Caspase-3 (CASP3), Homo sapiens (entries 1 to 254 of 762)

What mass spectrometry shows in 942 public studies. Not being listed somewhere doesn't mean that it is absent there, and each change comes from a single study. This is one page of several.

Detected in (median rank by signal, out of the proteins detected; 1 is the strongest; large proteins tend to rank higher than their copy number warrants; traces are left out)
- peripheral blood leukocytes | no. 260 of 4100 (1 study)
- CD4+ CAR-T cells | no. 320 of 5100 (1 study)
- lymphoma cell lines | no. 550 of 9100 (1 study)
- double-positive cells | no. 490 of 5800 (1 study)
- neurons | no. 510 of 5800 (1 study)
- CD8+ CAR-T cells | no. 550 of 6400 (1 study)
- SEM cells | no. 630 of 8100 (1 study)
- hESC-derived organoids | no. 660 of 7200 (1 study)
- induced neurons | no. 610 of 5900 (5 studies, 190 to 2400)
- MM.1S cells | no. 620 of 5600 (8 studies, middle half 500 to 860)
- trophectoderm-like cells | no. 820 of 8600 (1 study)
- telencephalic organoids | no. 680 of 5900 (1 study)
- skin-derived mast cells | no. 570 of 4100 (1 study)
- iPSC-derived neurons | no. 760 of 6800 (6 studies, 120 to 1800)
- hematopoietic stem cells | no. 540 of 3500 (1 study)
- HMy2.C1R cells | no. 870 of 7700 (1 study)
- NB1 cells | no. 1000 of 8300 (2 studies, 940 to 1100)
- brain organoids (Homo sapiens with Oropouche virus) | no. 810 of 5200 (1 study)
- A2780 cells | no. 1000 of 7300 (3 studies, 870 to 1400)
- platelets | no. 660 of 3100 (7 studies, 460 to 1300)
- H460 cells | no. 970 of 6500 (1 study)
- aortic smooth muscle cells | no. 890 of 5300 (1 study)
- SK-MEL-147 cells | no. 1100 of 8000 (1 study)
- cholangiocytes | no. 1100 of 7500 (1 study)
- endothelial cells | no. 820 of 4300 (1 study)
- mature monocyte-derived dendritic cells | no. 780 of 3800 (1 study)
- choroid plexus organoids | no. 1000 of 6300 (1 study)
- LP-1 cells | no. 1200 of 8100 (1 study)
- OPM-2 cells | no. 1200 of 8100 (1 study)
- monocyte-derived mature dendritic cells | no. 830 of 3900 (1 study)
- luminal progenitor cells | no. 1000 of 5800 (1 study)
- PEER cells | no. 780 of 3400 (1 study)
- thymus | no. 750 of 3100 (1 study)
- tear fluid | no. 710 of 2700 (6 studies, 450 to 2100)
- pluripotent stem cells | no. 1100 of 5600 (1 study)
- IGROV1 cells | no. 1000 of 5200 (1 study)
- EOL-1 cells | no. 1100 of 5900 (1 study)
- SET-2 cells | no. 1100 of 5900 (1 study)
- neural progenitor cells | no. 1200 of 6500 (4 studies, 640 to 2900)
- pancreatic duct-like organoids | no. 1000 of 5200 (2 studies, 650 to 1400)
- AMO-1 cells | no. 900 of 3900 (2 studies, 730 to 1100)
- LPS141 cells | no. 1200 of 6600 (1 study)
- mature monocyte-derived dendritic cells (Homo sapiens with human herpesvirus 1) | no. 910 of 3800 (1 study)
- Ramos cells | no. 1100 of 5500 (4 studies, 910 to 1300)
- LX-2 cells | no. 1300 of 7300 (2 studies, 1100 to 1400)
- monocyte-derived mature dendritic cells (Homo sapiens with Human alphaherpesvirus 1) | no. 940 of 3900 (1 study)
- AGS cells | no. 1100 of 5300 (3 studies, 1100 to 1400)
- iPSC-derived cardiomyocyte differentiation culture | no. 1000 of 4400 (1 study)
- induced pluripotent stem cells | no. 1300 of 7300 (18 studies, middle half 920 to 1800)
- HUVEC | no. 1200 of 6300 (6 studies, 370 to 1700)
- HFFF-TERT fibroblasts (Homo sapiens with human cytomegalovirus) | no. 1200 of 5800 (1 study)
- monocyte-derived mature dendritic cells (Homo sapiens with Human alphaherpesvirus 2) | no. 970 of 3900 (1 study)
- glioma stem cells | no. 1400 of 8500 (2 studies, 1200 to 1700)
- skull bone marrow | no. 1000 of 4300 (1 study)
- pelvis | no. 1200 of 5400 (1 study)
- blood platelets | no. 810 of 2600 (4 studies, 340 to 1100)
- Jurkat cells | no. 1300 of 6200 (17 studies, middle half 1200 to 1400)
- blood outgrowth endothelial cells | no. 1500 of 8300 (1 study)
- ChiPS4 cells | no. 1000 of 3900 (1 study)
- skin organoid epidermis | no. 1400 of 7100 (1 study)
- hTERT RPE-1 cells | no. 1400 of 7100 (3 studies, 850 to 3800)
- T cells | no. 1000 of 3900 (6 studies, 620 to 2200)
- SD-1 cells | no. 1200 of 5700 (1 study)
- brain endothelial cells | no. 1500 of 8500 (1 study)
- iPSC-derived myoblasts | no. 1300 of 5700 (1 study)
- H1299 cells | no. 1400 of 7500 (2 studies, 1300 to 1600)
- differentiated neurons | no. 940 of 3200 (1 study)
- leukemic stem/progenitor cells | no. 1500 of 7800 (1 study)
- differentiated neural progenitor cells | no. 1300 of 5900 (1 study)
- cerebral organoids | no. 1300 of 5700 (8 studies, middle half 1000 to 1800)
- intestinal organoid monolayers (Homo sapiens with microbial community) | no. 1300 of 6300 (1 study)
- podocytes | no. 880 of 2700 (2 studies, 730 to 1000)
- NIH:OVCAR-3 cells | no. 1200 of 4900 (1 study)
- granulosa cells | no. 1200 of 5200 (2 studies, 810 to 1600)
- activated CD4+ T cells | no. 1000 of 3400 (1 study)
- cultured breast cell line | no. 1400 of 6900 (1 study)
- BLM cells | no. 1500 of 7700 (1 study)
- reticulocytes | no. 580 of 1200 (1 study)
- mature monocyte-derived dendritic cells (Homo sapiens with human herpesvirus 2) | no. 1100 of 3800 (1 study)
- HSB-2 cells | no. 990 of 3300 (1 study)
- lung endothelial cells | no. 1600 of 8500 (1 study)
- umbilical vein endothelial cells | no. 1300 of 5600 (4 studies, 1100 to 1400)
- BT-474 cells | no. 1400 of 6100 (3 studies, 490 to 2400)
- SH-SY5Y cells | no. 1500 of 7100 (15 studies, middle half 1200 to 1700)
- colorectal adenoma | no. 1300 of 5200 (2 studies, 1100 to 1400)
- mobilized peripheral blood CD34+ cells | no. 1600 of 8300 (1 study)
- BE(2)-C cells | no. 1300 of 5400 (2 studies, 530 to 2100)
- kidney endothelial cells | no. 1600 of 8500 (1 study)
- LOUCY cells | no. 1100 of 3600 (1 study)
- HMEC-1 cells | no. 1000 of 3300 (1 study)
- neural stem cells | no. 1600 of 8400 (2 studies, 1400 to 1900)
- CCRF-CEM cells | no. 1100 of 3600 (1 study)
- vertebra | no. 1300 of 5700 (1 study)
- iPSC-derived midbrain dopaminergic neurons | no. 1500 of 6800 (2 studies, 630 to 2300)
- bronchoalveolar lavage fluid | no. 950 of 2800 (2 studies, 600 to 1300)
- UT-7 cells | no. 1400 of 5900 (1 study)
- brainstem organoids | no. 1000 of 3000 (1 study)
- pluripotent stem cell-derived neurons | no. 1200 of 4100 (1 study)
- JeKo-1 cells | no. 1400 of 5500 (1 study)
- colon organoids | no. 1300 of 4800 (2 studies, 620 to 2000)
- H441 cells | no. 1600 of 7700 (2 studies, 1600 to 1700)
- kidney cortex | no. 580 of 960 (1 study)
- microglia | no. 1600 of 7200 (1 study)
- H9 embryonic stem cells | no. 1300 of 4600 (1 study)
- RD cells (Homo sapiens with Enterovirus A71) | no. 960 of 2600 (1 study)
- skull | no. 1200 of 4200 (2 studies, 1100 to 1400)
- HEK293 Flp-In cells | no. 1700 of 8400 (1 study)
- MUTZ-3 cells | no. 1200 of 4200 (1 study)
- HFF-1 cells | no. 1400 of 5400 (3 studies, 1100 to 2800)
- ALL-SIL cells | no. 1100 of 3300 (1 study)
- RS4;11 cells | no. 1500 of 5800 (1 study)
- LS180 cells | no. 2000 of 11000 (1 study)
- gingival fibroblasts (Homo sapiens with Human alphaherpesvirus 1) | no. 1400 of 5200 (1 study)
- esophagus | no. 1500 of 5800 (3 studies, 1300 to 1800)
- coronary artery endothelial cells | no. 1300 of 4700 (3 studies, 1300 to 1800)
- BT40 cells | no. 1300 of 4600 (1 study)
- MOLT-16 cells | no. 1100 of 3400 (1 study)
- intestinal epithelial cell monolayers | no. 1400 of 5500 (1 study)
- aortic endothelial cells | no. 1500 of 6100 (2 studies, 1300 to 1700)
- umbilical cord blood | no. 900 of 2200 (1 study)
- MV4-11 cells | no. 1500 of 6300 (6 studies, 1200 to 1900)
- LUHMES cells | no. 1300 of 4700 (2 studies, 970 to 1700)
- ocular surface | no. 780 of 1600 (1 study)
- SCaBER cells | no. 1400 of 5400 (1 study)
- T2 cells | no. 1400 of 4700 (1 study)
- Ewing sarcoma xenograft tumors (Homo sapiens with Mus musculus) | no. 1500 of 5600 (1 study)
- cardiac endothelial cells | no. 1800 of 8400 (1 study)
- SaOS-2 cells | no. 1500 of 5400 (2 studies, 1300 to 1600)
- bronchial epithelial cells | no. 1200 of 3700 (3 studies, 1000 to 2200)
- ES-2 cells | no. 1400 of 4800 (1 study)
- astrocytes | no. 1300 of 4000 (3 studies, 840 to 3300)
- iPSC-derived dopaminergic neurons | no. 1900 of 8800 (1 study)
- RPMI-8226 cells | no. 1600 of 6200 (2 studies, 1100 to 2100)
- placenta barrier model | no. 1700 of 7000 (1 study)
- liver endothelial cells | no. 1900 of 8400 (1 study)
- RPTEC/TERT1 cells | no. 1200 of 3300 (2 studies, 1100 to 1200)
- ventricular zone | no. 1000 of 2600 (1 study)
- jejunal mucosa | no. 1600 of 6400 (1 study)
- SK-MEL-2 cells | no. 1700 of 6600 (1 study)
- CD8+ T cell clones | no. 1100 of 2800 (1 study)
- GSC456 glioblastoma stem cells | no. 1700 of 7000 (1 study)
- TEX cells | no. 1700 of 6800 (1 study)
- colon goblet cells | no. 1700 of 6800 (1 study)
- naive pluripotent stem cells | no. 1400 of 4300 (1 study)
- HepG2 cells | no. 1700 of 7000 (16 studies, middle half 1300 to 2200)
- nasal secretions | no. 780 of 1400 (1 study)
- HEL cells | no. 1500 of 5500 (1 study)
- MO3.13 cells | no. 1100 of 2600 (2 studies, 1000 to 1100)
- NCI-H1975 cells | no. 1900 of 7900 (1 study)
- melanoma | no. 1800 of 7300 (3 studies, 1200 to 4500)
- CD34+ bone marrow cells | no. 1400 of 4100 (1 study)
- pelvis bone marrow | no. 1600 of 5500 (1 study)
- endothelial colony forming cells | no. 2000 of 8300 (1 study)
- HPB-ALL cells | no. 1200 of 3200 (1 study)
- vertebra bone marrow | no. 1600 of 5400 (1 study)
- Panc-1 cells | no. 1700 of 6200 (6 studies, 1000 to 3200)
- MEG-01 cells | no. 1800 of 7300 (2 studies, 1200 to 2400)
- K562 cells | no. 1700 of 6200 (20 studies, middle half 1500 to 2000)
- iPSC-derived endothelial cells | no. 1800 of 6700 (1 study)
- bone marrow plasma cells | no. 1500 of 4900 (2 studies, 1300 to 1800)
- AML cells | no. 1700 of 6000 (3 studies, 750 to 1800)
- Ewing sarcoma cells | no. 1900 of 7300 (1 study)
- intermediate monocytes | no. 1400 of 4100 (1 study)
- KMS-34 cells | no. 1500 of 4700 (1 study)
- internal thoracic artery endothelial cells | no. 1200 of 3000 (1 study)
- MOLT-4 cells | no. 1600 of 5600 (2 studies, 1400 to 1900)
- thrombus | no. 920 of 1800 (2 studies, 600 to 1200)
- trophoblast stem cells | no. 1600 of 5200 (2 studies, 1400 to 1800)
- lymphoblastoid cells | no. 1300 of 3600 (2 studies, 1200 to 1500)
- tumor interstitial fluid | no. 1100 of 2200 (1 study)
- CD34+ hematopoietic stem/progenitor cells | no. 1900 of 7000 (1 study)
- T-REx-293 cells | no. 1900 of 7100 (2 studies, 1500 to 2300)
- cardiac fibroblasts | no. 1400 of 3900 (1 study)
- prostate cancer cells | no. 2000 of 8400 (2 studies, 1900 to 2100)
- H226 cells | no. 1300 of 3100 (1 study)
- nasal epithelium ALI culture | no. 1500 of 4300 (1 study)
- PL-21 cells | no. 1700 of 5700 (1 study)
- RPE1 cells | no. 1400 of 3800 (4 studies, 1300 to 1500)
- SCC13 cells | no. 1500 of 4400 (1 study)
- iPSC-derived cardiomyocytes | no. 1800 of 6000 (7 studies, 1400 to 2700)
- jejunal enterocytes | no. 1800 of 6200 (1 study)
- SK-OV-3 cells | no. 1600 of 4800 (3 studies, 1300 to 2500)
- HAP1 cells | no. 1900 of 7100 (11 studies, middle half 1900 to 2500)
- KG-1 cells | no. 1800 of 6000 (1 study)
- MOLM-13 cells | no. 1700 of 5800 (3 studies, 1200 to 2300)
- bone marrow leukemic blasts | no. 1100 of 2200 (1 study)
- monocytes | no. 1300 of 3400 (2 studies, 1200 to 1500)
- CD4+ T cells | no. 1700 of 5200 (4 studies, 1300 to 3600)
- OECM-1 cells | no. 1900 of 6700 (1 study)
- keratinocytes | no. 1500 of 4000 (5 studies, 1100 to 2000)
- hepatic progenitor cells | no. 1300 of 3400 (1 study)
- enteroids | no. 1800 of 6300 (1 study)
- glioblastoma cells | no. 1900 of 6800 (4 studies, 1500 to 3100)
- induced regulatory T cells | no. 1400 of 3500 (1 study)
- nasal epithelium ALI culture (Homo sapiens with Severe acute respiratory syndrome coronavirus 2) | no. 1500 of 4300 (1 study)
- iPSC-derived astrocytes | no. 1900 of 6900 (3 studies, 1400 to 3000)
- SeAx cells | no. 1400 of 3500 (1 study)
- HLE-B3 cells | no. 1600 of 4600 (1 study)
- 143B cells | no. 1600 of 4500 (1 study)
- Ishikawa cells | no. 1700 of 5400 (2 studies, 1600 to 1800)
- OV81.2 cells | no. 2000 of 7200 (1 study)
- neutrophils | no. 1300 of 3100 (4 studies, 1000 to 1900)
- LN-18 cells | no. 1100 of 2300 (1 study)
- rectal cancer | no. 1500 of 4000 (1 study)
- NB4 cells | no. 1800 of 6000 (1 study)
- low-density neutrophils | no. 1400 of 3200 (1 study)
- brain microvascular endothelial cells | no. 1700 of 4900 (5 studies, 1500 to 2100)
- ReN-derived astrocytes | no. 1100 of 2300 (1 study)
- bone marrow | no. 1500 of 3800 (2 studies, 1200 to 1800)
- transplanted colon organoids | no. 1600 of 4700 (1 study)
- mesenchymal stem cells | no. 1900 of 6300 (3 studies, 1100 to 3200)
- stem cell-derived islets | no. 1600 of 4700 (1 study)
- midbrain organoids | no. 1900 of 6300 (1 study)
- stem cell-derived cardiomyocyte aggregates | no. 1500 of 4000 (1 study)
- blood neutrophils | no. 1500 of 3900 (8 studies, middle half 1300 to 1600)
- iPSC-derived microglia | no. 1900 of 6500 (3 studies, 1100 to 3000)
- SGBS preadipocytes | no. 1200 of 2600 (1 study)
- SK-MEL-28 cells | no. 2500 of 11000 (1 study)
- colorectal tumor | no. 2000 of 7000 (2 studies, 1900 to 2100)
- pancreatic stroma | no. 1100 of 2000 (1 study)
- oral squamous cell carcinoma | no. 1600 of 4600 (1 study)
- embryonic stem cells | no. 2000 of 7200 (5 studies, 1600 to 2600)
- KARPAS-45 cells | no. 1400 of 3400 (1 study)
- SW620 cells | no. 2000 of 6700 (4 studies, 1800 to 2600)
- colorectal cancer organoids | no. 1900 of 6400 (1 study)
- macrophages | no. 1500 of 3600 (2 studies, 690 to 2200)
- KBM-7 cells | no. 2100 of 7500 (1 study)
- SW480 cells | no. 2000 of 6700 (8 studies, middle half 1500 to 2300)
- RERF-LC-KJ cells | no. 1400 of 3300 (1 study)
- KG-1a cells | no. 1900 of 6000 (1 study)
- ME-1 cells | no. 1900 of 5800 (1 study)
- BT-549 cells | no. 2100 of 7000 (3 studies, 940 to 3300)
- cardiac organoids | no. 1800 of 5200 (2 studies, 1700 to 1900)
- HEK293 cells | no. 1900 of 6100 (43 studies, middle half 1500 to 2600)
- iPSC-derived midbrain progenitor cells | no. 2000 of 6700 (1 study)
- MDA-MB-231 cells | no. 1700 of 4900 (27 studies, middle half 1300 to 2600)
- EGI-1 cells | no. 1900 of 5800 (1 study)
- bronchial epithelial cells (Homo sapiens with Severe acute respiratory syndrome coronavirus 2) | no. 1800 of 5400 (1 study)
- NCI-H2030 cells | no. 1900 of 5600 (2 studies, 1400 to 2300)
- KM12SM cells | no. 2000 of 6700 (1 study)
- iPSC-derived macrophages | no. 1700 of 4500 (4 studies, 980 to 2400)
- renal proximal tubular epithelial cells (Homo sapiens with BK polyomavirus) | no. 2200 of 7500 (1 study)
- A431 cells | no. 2000 of 6200 (2 studies, 1500 to 2400)
- THP-1 cells (Homo sapiens with Mycobacterium marinum) | no. 1400 of 3100 (1 study)
- QBI-293 cells | no. 2100 of 7000 (1 study)
- peripheral blood leukemia cells | no. 1900 of 5600 (3 studies, 1800 to 1900)
- skin fibroblasts | no. 1700 of 4500 (6 studies, 1600 to 3000)
- LGG275 astrocytoma cells | no. 1800 of 5300 (1 study)
- dermal fibroblasts | no. 1900 of 5700 (9 studies, middle half 1400 to 2500)
- SKM-1 cells | no. 2000 of 6000 (1 study)
- P12-ICHIKAWA cells | no. 1500 of 3300 (1 study)
- liver metastasis | no. 2100 of 7000 (1 study)
- DLD-1 cells | no. 1600 of 3800 (7 studies, 720 to 2000)
- lentoid bodies | no. 2400 of 8700 (1 study)